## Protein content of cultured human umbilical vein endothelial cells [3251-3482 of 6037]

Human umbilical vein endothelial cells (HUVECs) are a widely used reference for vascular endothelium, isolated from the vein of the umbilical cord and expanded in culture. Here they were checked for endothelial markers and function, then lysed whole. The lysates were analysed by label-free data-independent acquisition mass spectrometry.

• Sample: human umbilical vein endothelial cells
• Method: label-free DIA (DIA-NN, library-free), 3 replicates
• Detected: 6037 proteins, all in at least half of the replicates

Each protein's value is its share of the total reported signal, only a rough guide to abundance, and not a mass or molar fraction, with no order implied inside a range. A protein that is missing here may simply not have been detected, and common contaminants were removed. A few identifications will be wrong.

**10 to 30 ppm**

| gene | protein id | description |
| --- | --- | --- |
| ACYP1 | P07311 | Acylphosphatase-1 |
| AGRN | O00468 | Agrin |
| AHCTF1 | Q8WYP5 | Protein ELYS |
| AKT1S1 | Q96B36 | Proline-rich AKT1 substrate 1 |
| ANAPC1 | Q9H1A4 | Anaphase-promoting complex subunit 1 |
| AQR | O60306 | RNA helicase aquarius |
| ARFIP1 | P53367 | Arfaptin-1 |
| ASAP2 | O43150 | Arf-GAP with SH3 domain, ANK repeat and PH domain-containing protein 2 |
| ASPSCR1 | Q9BZE9 | Tether containing UBX domain for GLUT4 |
| ATG7 | O95352 | Ubiquitin-like modifier-activating enzyme ATG7 |
| ATM | Q13315 | Serine-protein kinase ATM |
| ATP6V0D1 | P61421 | V-type proton ATPase subunit d 1 |
| ATR | Q13535 | Serine/threonine-protein kinase ATR |
| BCKDK | O14874 | Branched-chain alpha-ketoacid dehydrogenase kinase |
| BCL2L13 | Q9BXK5 | Bcl-2-like protein 13 |
| BROX | Q5VW32 | BRO1 domain-containing protein BROX |
| C6orf132 | Q5T0Z8 | Uncharacterized protein C6orf132 |
| CAMLG | P49069 | Guided entry of tail-anchored proteins factor CAMLG |
| CANT1 | Q8WVQ1 | Soluble calcium-activated nucleotidase 1 |
| CAPN5 | O15484 | Calpain-5 |
| CASKIN2 | Q8WXE0 | Caskin-2 |
| CD2BP2 | O95400 | CD2 antigen cytoplasmic tail-binding protein 2 |
| CDC123 | O75794 | Translation initiation factor eIF2 assembly protein |
| CDC42BPA | Q5VT25 | Serine/threonine-protein kinase MRCK alpha |
| CFAP298 | P57076 | Cilia- and flagella-associated protein 298 |
| CGNL1 | Q0VF96 | Cingulin-like protein 1 |
| CHST14 | Q8NCH0 | Carbohydrate sulfotransferase 14 |
| CHTOP | Q9Y3Y2 | Chromatin target of PRMT1 protein |
| COBLL1 | Q53SF7 | Cordon-bleu protein-like 1 |
| COIL | P38432 | Coilin |
| COL8A1 | P27658 | Collagen alpha-1(VIII) chain |
| CTSS | P25774 | Cathepsin S |
| CWC22 | Q9HCG8 | Pre-mRNA-splicing factor CWC22 homolog |
| CWC27 | Q6UX04 | Spliceosome-associated protein CWC27 homolog |
| CYP20A1 | Q6UW02 | Cytochrome P450 20A1 |
| DCTN6 | O00399 | Dynactin subunit 6 |
| DDX41 | Q9UJV9 | Probable ATP-dependent RNA helicase DDX41 |
| DDX60L | Q5H9U9 | Probable ATP-dependent RNA helicase DDX60-like |
| DENND10 | Q8TCE6 | DENN domain-containing protein 10 |
| DHRS7B | Q6IAN0 | Dehydrogenase/reductase SDR family member 7B |
| DHX8 | Q14562 | ATP-dependent RNA helicase DHX8 |
| DIP2B | Q9P265 | Disco-interacting protein 2 homolog B |
| DNAJC16 | Q9Y2G8 | DnaJ homolog subfamily C member 16 |
| DNAJC30 | Q96LL9 | DnaJ homolog subfamily C member 30, mitochondrial |
| DNMT3B | Q9UBC3 | DNA (cytosine-5)-methyltransferase 3B |
| DNTTIP1 | Q9H147 | Deoxynucleotidyltransferase terminal-interacting protein 1 |
| DOCK7 | Q96N67 | Dedicator of cytokinesis protein 7 |
| EGLN1 | Q9GZT9 | Egl nine homolog 1 |
| ELAPOR2 | A8MWY0 | Endosome/lysosome-associated apoptosis and autophagy regulator family member 2 |
| ENSA | O43768 | Alpha-endosulfine |
| EPHA8/EPHA5/EPHB4 | P29322 | Ephrin type-A receptor 8 |
| EPHB2 | P29323 | Ephrin type-B receptor 2 |
| ERAL1 | O75616 | GTPase Era, mitochondrial |
| ERC1 | Q8IUD2 | ELKS/Rab6-interacting/CAST family member 1 |
| ERRFI1 | Q9UJM3 | ERBB receptor feedback inhibitor 1 |
| ESF1 | Q9H501 | ESF1 homolog |
| F13A1 | P00488 | Coagulation factor XIII A chain |
| FADS2 | O95864 | Acyl-CoA 6-desaturase |
| FAM114A2 | Q9NRY5 | Protein FAM114A2 |
| FAM120C | Q9NX05 | Constitutive coactivator of PPAR-gamma-like protein 2 |
| FASTKD2 | Q9NYY8 | FAST kinase domain-containing protein 2, mitochondrial |
| FLT1 | P17948 | Vascular endothelial growth factor receptor 1 |
| FOXK1 | P85037 | Forkhead box protein K1 |
| FRMD6 | Q96NE9 | FERM domain-containing protein 6 |
| FTSJ1 | Q9UET6 | tRNA (cytidine(32)/guanosine(34)-2'-O)-methyltransferase |
| FYN | P06241 | Tyrosine-protein kinase Fyn |
| GABPA | Q06546 | GA-binding protein alpha chain |
| GFM2 | Q969S9 | Ribosome-releasing factor 2, mitochondrial |
| GIMAP7 | Q8NHV1 | GTPase IMAP family member 7 |
| GMPR2 | Q9P2T1 | GMP reductase 2 |
| GOLGA4 | Q13439 | Golgin subfamily A member 4 |
| GRN | P28799 | Progranulin |
| GTF2E2 | P29084 | Transcription initiation factor IIE subunit beta |
| GXYLT1 | Q4G148 | Glucoside xylosyltransferase 1 |
| HDAC3 | O15379 | Histone deacetylase 3 |
| HDAC7 | Q8WUI4 | Histone deacetylase 7 |
| HGS | O14964 | Hepatocyte growth factor-regulated tyrosine kinase substrate |
| HMGB2 | P26583 | High mobility group protein B2 |
| HPF1 | Q9NWY4 | Histone PARylation factor 1 |
| HS2ST1 | Q7LGA3 | Heparan sulfate 2-O-sulfotransferase 1 |
| IL1RL1 | Q01638 | Interleukin-1 receptor-like 1 |
| INPP5F | Q9Y2H2 | Phosphatidylinositide phosphatase SAC2 |
| IPO8 | O15397 | Importin-8 |
| IRF2BPL | Q9H1B7 | Probable E3 ubiquitin-protein ligase IRF2BPL |
| ITPA | Q9BY32 | Inosine triphosphate pyrophosphatase |
| ITPRIP | Q8IWB1 | Inositol 1,4,5-trisphosphate receptor-interacting protein |
| JMJD6 | Q6NYC1 | Bifunctional arginine demethylase and lysyl-hydroxylase JMJD6 |
| KCTD5 | Q9NXV2 | BTB/POZ domain-containing protein KCTD5 |
| KLHL18 | O94889 | Kelch-like protein 18 |
| KLHL9/KLHL13 | Q9P2J3 | Kelch-like protein 9 |
| KYAT3 | Q6YP21 | Kynurenine--oxoglutarate transaminase 3 |
| LAMTOR4 | Q0VGL1 | Ragulator complex protein LAMTOR4 |
| LIMK2 | P53671 | LIM domain kinase 2 |
| LIPA | P38571 | Lysosomal acid lipase/cholesteryl ester hydrolase |
| LRRK1 | Q38SD2 | Leucine-rich repeat serine/threonine-protein kinase 1 |
| LRSAM1 | Q6UWE0 | E3 ubiquitin-protein ligase LRSAM1 |
| LSG1 | Q9H089 | Large subunit GTPase 1 homolog |
| MAP2K4 | P45985 | Dual specificity mitogen-activated protein kinase kinase 4 |
| MBLAC2 | Q68D91 | Acyl-coenzyme A thioesterase MBLAC2 |
| MCAT | Q8IVS2 | Malonyl-CoA-acyl carrier protein transacylase, mitochondrial |
| MDC1 | Q14676 | Mediator of DNA damage checkpoint protein 1 |
| MDN1 | Q9NU22 | Midasin |
| MIA3 | Q5JRA6 | Transport and Golgi organization protein 1 homolog |
| MICAL1 | Q8TDZ2 | [F-actin]-monooxygenase MICAL1 |
| MICU1 | Q9BPX6 | Calcium uptake protein 1, mitochondrial |
| MICU2 | Q8IYU8 | Calcium uptake protein 2, mitochondrial |
| MINDY3 | Q9H8M7 | Ubiquitin carboxyl-terminal hydrolase MINDY-3 |
| MRI1 | Q9BV20 | Methylthioribose-1-phosphate isomerase |
| MRPL27 | Q9P0M9 | Large ribosomal subunit protein bL27m |
| MRPL53 | Q96EL3 | Large ribosomal subunit protein mL53 |
| MRPS18C | Q9Y3D5 | Small ribosomal subunit protein bS18m |
| MRRF | Q96E11 | Ribosome-recycling factor, mitochondrial |
| MTCL1 | Q9Y4B5 | Microtubule cross-linking factor 1 |
| MVD | P53602 | Diphosphomevalonate decarboxylase |
| MYO1B | O43795 | Unconventional myosin-Ib |
| MYO9A | B2RTY4 | Unconventional myosin-IXa |
| NBN | O60934 | Nibrin |
| NCBP3 | Q53F19 | Nuclear cap-binding protein subunit 3 |
| NCOR2 | Q9Y618 | Nuclear receptor corepressor 2 |
| NDUFAF1 | Q9Y375 | Complex I intermediate-associated protein 30, mitochondrial |
| NEO1 | Q92859 | Neogenin |
| NHLRC3 | Q5JS37 | NHL repeat-containing protein 3 |
| NLRX1 | Q86UT6 | NLR family member X1 |
| NOP53 | Q9NZM5 | Ribosome biogenesis protein NOP53 |
| NT5C3A | Q9H0P0 | Cytosolic 5'-nucleotidase 3A |
| NTHL1 | P78549 | Endonuclease III-like protein 1 |
| NUB1 | Q9Y5A7 | NEDD8 ultimate buster 1 |
| NUCB1 | Q02818 | Nucleobindin-1 |
| NUCB2 | P80303 | Nucleobindin-2 |
| NUDT16 | Q96DE0 | U8 snoRNA-decapping enzyme |
| NUDT16L1 | Q9BRJ7 | Tudor-interacting repair regulator protein |
| ORAI1 | Q96D31 | Calcium release-activated calcium channel protein 1 |
| OVCA2 | Q8WZ82 | Esterase OVCA2 |
| PALS2 | Q9NZW5 | Protein PALS2 |
| PARD6B | Q9BYG5 | Partitioning defective 6 homolog beta |
| PEAK1 | Q9H792 | Inactive tyrosine-protein kinase PEAK1 |
| PGM1 | P36871 | Phosphoglucomutase-1 |
| PHLDB2 | Q86SQ0 | Pleckstrin homology-like domain family B member 2 |
| PIK3C3 | Q8NEB9 | Phosphatidylinositol 3-kinase catalytic subunit type 3 |
| PLCB3 | Q01970 | 1-phosphatidylinositol 4,5-bisphosphate phosphodiesterase beta-3 |
| POGZ | Q7Z3K3 | Pogo transposable element with ZNF domain |
| POLR1E | Q9GZS1 | DNA-directed RNA polymerase I subunit RPA49 |
| PPAN | Q9NQ55 | Suppressor of SWI4 1 homolog |
| PPP1R21 | Q6ZMI0 | Protein phosphatase 1 regulatory subunit 21 |
| PPP2R5E | Q16537 | Serine/threonine-protein phosphatase 2A 56 kDa regulatory subunit epsilon isoform |
| PPP4R3A | Q6IN85 | Serine/threonine-protein phosphatase 4 regulatory subunit 3A |
| PPTC7 | Q8NI37 | Protein phosphatase PTC7 homolog |
| PREPL | Q4J6C6 | Prolyl endopeptidase-like |
| PRKRA | O75569 | Interferon-inducible double-stranded RNA-dependent protein kinase activator A |
| PTPRF | P10586 | Receptor-type tyrosine-protein phosphatase F |
| PYGO2 | Q9BRQ0 | Pygopus homolog 2 |
| QPCTL | Q9NXS2 | Glutaminyl-peptide cyclotransferase-like protein |
| RAB27A | P51159 | Ras-related protein Rab-27A |
| RABAC1 | Q9UI14 | Prenylated Rab acceptor protein 1 |
| RAF1/ARAF/BRAF | P04049 | RAF proto-oncogene serine/threonine-protein kinase |
| RARS2 | Q5T160 | Probable arginine--tRNA ligase, mitochondrial |
| RASA3 | Q14644 | Ras GTPase-activating protein 3 |
| RBM26 | Q5T8P6 | RNA-binding protein 26 |
| RDH14 | Q9HBH5 | Retinol dehydrogenase 14 |
| RELCH | Q9P260 | RAB11-binding protein RELCH |
| RFTN1 | Q14699 | Raftlin |
| RGL2 | O15211 | Ral guanine nucleotide dissociation stimulator-like 2 |
| RGPD3 | A6NKT7 | RanBP2-like and GRIP domain-containing protein 3 |
| RHBDF1 | Q96CC6 | Inactive rhomboid protein 1 |
| RHOJ | Q9H4E5 | Rho-related GTP-binding protein RhoJ |
| RHOT1 | Q8IXI2 | Mitochondrial Rho GTPase 1 |
| RNF40 | O75150 | E3 ubiquitin-protein ligase BRE1B |
| RPRD2 | Q5VT52 | Regulation of nuclear pre-mRNA domain-containing protein 2 |
| RPS29 | P62273 | Small ribosomal subunit protein uS14 |
| RPTOR | Q8N122 | Regulatory-associated protein of mTOR |
| S100A9 | P06702 | Protein S100-A9 |
| SEC22A | Q96IW7 | Vesicle-trafficking protein SEC22a |
| SERPINE2 | P07093 | Glia-derived nexin |
| SHC1 | P29353 | SHC-transforming protein 1 |
| SLC12A4 | Q9UP95 | Solute carrier family 12 member 4 |
| SLC30A9 | Q6PML9 | Proton-coupled zinc antiporter SLC30A9, mitochondrial |
| SLC9A1 | P19634 | Sodium/hydrogen exchanger 1 |
| SMAP | O00193 | Small acidic protein |
| SMARCA4 | P51532 | SWI/SNF-related matrix-associated actin-dependent regulator of chromatin subfamily A member 4 |
| SNX18 | Q96RF0 | Sorting nexin-18 |
| SRPX | P78539 | Sushi repeat-containing protein SRPX |
| SRR | Q9GZT4 | Serine racemase |
| SRSF6 | Q13247 | Serine/arginine-rich splicing factor 6 |
| STAG1 | Q8WVM7 | Cohesin subunit SA-1 |
| STAM | Q92783 | Signal transducing adapter molecule 1 |
| STK39 | Q9UEW8 | STE20/SPS1-related proline-alanine-rich protein kinase |
| STX18 | Q9P2W9 | Syntaxin-18 |
| STX3 | Q13277 | Syntaxin-3 |
| SYTL4 | Q96C24 | Synaptotagmin-like protein 4 |
| TAB1 | Q15750 | TGF-beta-activated kinase 1 and MAP3K7-binding protein 1 |
| TARS2 | Q9BW92 | Threonine--tRNA ligase, mitochondrial |
| TBC1D23 | Q9NUY8 | TBC1 domain family member 23 |
| TBCE | Q15813 | Tubulin-specific chaperone E |
| TCEAL4 | Q96EI5 | Transcription elongation factor A protein-like 4 |
| TECPR1 | Q7Z6L1 | Tectonin beta-propeller repeat-containing protein 1 |
| TELO2 | Q9Y4R8 | Telomere length regulation protein TEL2 homolog |
| TFIP11 | Q9UBB9 | Tuftelin-interacting protein 11 |
| TGFB1 | P01137 | Transforming growth factor beta-1 proprotein |
| THNSL1 | Q8IYQ7 | Threonine synthase-like 1 |
| TIE1 | P35590 | Tyrosine-protein kinase receptor Tie-1 |
| TIMMDC1 | Q9NPL8 | Complex I assembly factor TIMMDC1, mitochondrial |
| TMEM168 | Q9H0V1 | Transmembrane protein 168 |
| TMEM30A | Q9NV96 | Cell cycle control protein 50A |
| TMLHE | Q9NVH6 | Trimethyllysine dioxygenase, mitochondrial |
| TNFRSF10B | O14763 | Tumor necrosis factor receptor superfamily member 10B |
| TOE1 | Q96GM8 | Target of EGR1 protein 1 |
| TOP2A | P11388 | DNA topoisomerase 2-alpha |
| TRAF2 | Q12933 | TNF receptor-associated factor 2 |
| TRIM16 | O95361 | Tripartite motif-containing protein 16 |
| TRIM56 | Q9BRZ2 | E3 ubiquitin-protein ligase TRIM56 |
| TRMT6 | Q9UJA5 | tRNA (adenine(58)-N(1))-methyltransferase non-catalytic subunit TRM6 |
| TRUB1 | Q8WWH5 | Pseudouridylate synthase TRUB1 |
| UBAC2 | Q8NBM4 | Ubiquitin-associated domain-containing protein 2 |
| UBE2O | Q9C0C9 | (E3-independent) E2 ubiquitin-conjugating enzyme |
| UBE2V2 | Q15819 | Ubiquitin-conjugating enzyme E2 variant 2 |
| UBQLN2 | Q9UHD9 | Ubiquilin-2 |
| UBR5 | O95071 | E3 ubiquitin-protein ligase UBR5 |
| UHRF1 | Q96T88 | E3 ubiquitin-protein ligase UHRF1 |
| USP48 | Q86UV5 | Ubiquitin carboxyl-terminal hydrolase 48 |
| UTP3 | Q9NQZ2 | Something about silencing protein 10 |
| VCPIP1 | Q96JH7 | Deubiquitinating protein VCPIP1 |
| VIPAS39 | Q9H9C1 | Spermatogenesis-defective protein 39 homolog |
| VPS8 | Q8N3P4 | Vacuolar protein sorting-associated protein 8 homolog |
| WASL | O00401 | Actin nucleation-promoting factor WASL |
| WBP4 | O75554 | WW domain-binding protein 4 |
| WRNIP1 | Q96S55 | ATPase WRNIP1 |
| YRDC | Q86U90 | Threonylcarbamoyl-AMP synthase |
| YTHDC2 | Q9H6S0 | 3'-5' RNA helicase YTHDC2 |
| ZCCHC3 | Q9NUD5 | Zinc finger CCHC domain-containing protein 3 |
| ZFPL1 | O95159 | Zinc finger protein-like 1 |
| ZNF512 | Q96ME7 | Zinc finger protein 512 |
| ZZEF1 | O43149 | Zinc finger ZZ-type and EF-hand domain-containing protein 1 |